**Proteins co-purifying with wild-type FLAG-RPAP3 in human HEK293T cells**

RPAP3 is a TPR-domain subunit of the R2TP/PAQosome complex, which works with HSP90 to assemble multiprotein machines. 3xFLAG-tagged wild-type RPAP3 was transiently expressed in HEK293T cells and purified with anti-FLAG magnetic beads. Purifications from cells carrying the empty FLAG vector served as the background control.

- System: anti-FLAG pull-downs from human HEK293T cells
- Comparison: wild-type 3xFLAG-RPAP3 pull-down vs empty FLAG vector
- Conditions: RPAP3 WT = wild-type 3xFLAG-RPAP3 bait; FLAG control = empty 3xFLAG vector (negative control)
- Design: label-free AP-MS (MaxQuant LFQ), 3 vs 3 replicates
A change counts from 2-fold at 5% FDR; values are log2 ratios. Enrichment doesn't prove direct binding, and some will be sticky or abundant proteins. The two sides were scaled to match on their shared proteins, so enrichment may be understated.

Of 274 proteins compared, 90 were enriched.

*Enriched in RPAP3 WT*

| Gene | Protein name | Log2 fold change | Consistent replicates |
| --- | --- | --- | --- |
| RPAP3 | RNA polymerase II-associated protein 3 | +13.0 | 3/3 |
| RUVBL1 | RuvB-like 1 | +11.5 | 3/3 |
| RUVBL2 | RuvB-like 2 | +9.2 | 3/3 |
| HSPH1 | Heat shock protein 105 kDa | +5.7 | 3/3 |
| RPL6 | Large ribosomal subunit protein eL6 | +4.3 | 3/3 |
| HSPA4 | Heat shock 70 kDa protein 4 | +4.2 | 3/3 |
| HSPA1A/HSPA1B | Heat shock 70 kDa protein 1A | +4.1 | 3/3 |
| HSPA8 | Heat shock cognate 71 kDa protein | +3.7 | 3/3 |
| RPL18A | Large ribosomal subunit protein eL20 | +3.6 | 3/3 |
| RPL7 | Large ribosomal subunit protein uL30 | +3.5 | 3/3 |
| RPL32 | Large ribosomal subunit protein eL32 | +3.4 | 3/3 |
| RPL28 | Large ribosomal subunit protein eL28 | +3.4 | 3/3 |
| RPL24 | Large ribosomal subunit protein eL24 | +3.2 | 3/3 |
| RPS26/RPS26P11 | Small ribosomal subunit protein eS26 | +3.2 | 3/3 |
| RPL4 | Large ribosomal subunit protein uL4 | +3.2 | 3/3 |
| RPL3 | Large ribosomal subunit protein uL3 | +3.1 | 3/3 |
| RPL13 | Large ribosomal subunit protein eL13 | +3.1 | 3/3 |
| RPS24 | Small ribosomal subunit protein eS24 | +3.1 | 3/3 |
| RPL27A | Large ribosomal subunit protein uL15 | +3.0 | 3/3 |
| RPL15 | Large ribosomal subunit protein eL15 | +3.0 | 3/3 |
| RPL18 | Large ribosomal subunit protein eL18 | +2.9 | 3/3 |
| RPS8 | Small ribosomal subunit protein eS8 | +2.8 | 3/3 |
| RPS6 | Small ribosomal subunit protein eS6 | +2.8 | 3/3 |
| HNRNPM | Heterogeneous nuclear ribonucleoprotein M | +2.7 | 3/3 |
| RPS9 | Small ribosomal subunit protein uS4 | +2.5 | 3/3 |
| RPL19 | Large ribosomal subunit protein eL19 | +2.5 | 3/3 |
| RPL14 | Large ribosomal subunit protein eL14 | +2.5 | 3/3 |
| RPL8 | Large ribosomal subunit protein uL2 | +2.4 | 3/3 |
| RPS2 | Small ribosomal subunit protein uS5 | +2.1 | 3/3 |
| FXR2 | RNA-binding protein FXR2 | +2.1 | 3/3 |
| CDC37 | Hsp90 co-chaperone Cdc37 | +2.0 | 3/3 |
| RPS18 | Small ribosomal subunit protein uS13 | +2.0 | 3/3 |
| HSP90AB1 | Heat shock protein HSP 90-beta | +1.8 | 3/3 |
| H2AC14/H2AC12/H2AJ/… | Histone H2A type 1-J | +1.7 | 3/3 |
| RPL7A | Large ribosomal subunit protein eL8 | +1.7 | 3/3 |
| HSP90AA1 | Heat shock protein HSP 90-alpha | +1.7 | 3/3 |
| DDX21 | Nucleolar RNA helicase 2 | +1.7 | 3/3 |
| RPLP2 | Large ribosomal subunit protein P2 | +1.6 | 3/3 |
| NPM1 | Nucleophosmin | +1.6 | 3/3 |
| H4C1 | Histone H4 | +1.5 | 3/3 |
| H3C15 | Histone H3.2 | +1.4 | 3/3 |
| NOP58 | Nucleolar protein 58 | +1.4 | 3/3 |
| NAT10 | RNA cytidine acetyltransferase | +1.3 | 3/3 |
| RPS4X | Small ribosomal subunit protein eS4, X isoform | +1.3 | 3/3 |
| NCL | Nucleolin | +1.2 | 3/3 |
| NOP56 | Nucleolar protein 56 | +1.2 | 3/3 |
| H1-4/H1-3 | Histone H1.4 | +1.2 | 3/3 |
| H2BC18/H2BC12L | Histone H2B type 2-F | +1.1 | 3/3 |
| SLC25A5 | ADP/ATP translocase 2 | +1.0 | 3/3 |

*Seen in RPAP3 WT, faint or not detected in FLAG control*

| Gene | Protein | Replicates detected |
| --- | --- | --- |
| PIH1D1 | PIH1 domain-containing protein 1 | 3/3 |
| URI1 | Unconventional prefoldin RPB5 interactor 1 | 3/3 |
| ASDURF | ASNSD1 upstream open reading frame protein | 3/3 |
| RPL34 | Large ribosomal subunit protein eL34 | 3/3 |
| RPL23A | Large ribosomal subunit protein uL23 | 3/3 |
| RPL36 | Large ribosomal subunit protein eL36 | 3/3 |
| RPL29 | Large ribosomal subunit protein eL29 | 3/3 |
| FBL | rRNA 2'-O-methyltransferase fibrillarin | 3/3 |
| UXT | Protein UXT | 3/3 |
| HSPA4L | Heat shock 70 kDa protein 4L | 3/3 |
| RRP1B | Ribosomal RNA processing protein 1 homolog B | 3/3 |
| POLR2E | DNA-directed RNA polymerases I, II, and III subunit RPABC1 | 3/3 |
| RPLP1 | Large ribosomal subunit protein P1 | 3/3 |
| RPL10A | Large ribosomal subunit protein uL1 | 3/3 |
| BOP1 | Ribosome biogenesis protein BOP1 | 3/3 |
| RPL10 | Large ribosomal subunit protein uL16 | 3/3 |
| RPL35A | Large ribosomal subunit protein eL33 | 3/3 |
| PFDN2 | Prefoldin subunit 2 | 3/3 |
| TBL3 | Transducin beta-like protein 3 | 3/3 |
| DHX30 | ATP-dependent RNA helicase DHX30 | 3/3 |
| PES1 | Pescadillo homolog | 3/3 |
| SRP9 | Signal recognition particle 9 kDa protein | 3/3 |
| MTDH | Protein LYRIC | 3/3 |
| PDCD11 | Protein RRP5 homolog | 3/3 |
| SLC25A6/SLC25A4 | ADP/ATP translocase 3 | 3/3 |
| RRS1 | Ribosome biogenesis regulatory protein homolog | 3/3 |
| WDR12 | Ribosome biogenesis protein WDR12 | 3/3 |
| RRP9 | U3 small nucleolar RNA-interacting protein 2 | 3/3 |
| FLII | Protein flightless-1 homolog | 3/3 |
| RPS15A | Small ribosomal subunit protein uS8 | 3/3 |
| WDR43 | WD repeat-containing protein 43 | 3/3 |
| WDR3 | WD repeat-containing protein 3 | 3/3 |
| GNL3 | Guanine nucleotide-binding protein-like 3 | 3/3 |
| NOC2L | Nucleolar complex protein 2 homolog | 3/3 |
| PPP1CC/PPP1CA/PPP1CB | Serine/threonine-protein phosphatase PP1-gamma catalytic subunit | 3/3 |
| TUBA1C | Tubulin alpha-1C chain | 3/3 |
| NOLC1 | Nucleolar and coiled-body phosphoprotein 1 | 3/3 |
| NOL11 | Nucleolar protein 11 | 3/3 |
| NOC4L | Nucleolar complex protein 4 homolog | 3/3 |
| DPCD | Protein DPCD | 3/3 |
| LYAR | Cell growth-regulating nucleolar protein | 3/3 |

Besides the R2TP ATPases RUVBL1 and RUVBL2, the purification is rich in HSP70-family chaperones (HSPH1, HSPA4, HSPA8, HSPA1A) and ribosomal proteins. Nucleolar ribosome biogenesis factors (fibrillarin, RRP1B, PDCD11/RRP5) and PP1 catalytic subunits are detected only with the bait.